CELE_F48G7.5 – ShKT domain-containing protein in Caenorhabditis elegans

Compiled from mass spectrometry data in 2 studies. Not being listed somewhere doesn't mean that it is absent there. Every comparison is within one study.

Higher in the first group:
- UV-B (60 mJ/cm2, 6 h) vs mock treatment — whole L1 larvae of Caenorhabditis elegans (wild type N2) — 1.9-fold (n=5)
- UV-B (60 mJ/cm2, 6 h) vs mock treatment — whole L1 larvae of Caenorhabditis elegans lin-52(n771) mutants — 2.6-fold (n=5)

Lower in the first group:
- day 5 vs day 1 of adulthood, wild type — whole adult C. elegans worms — 2.5-fold (n=4)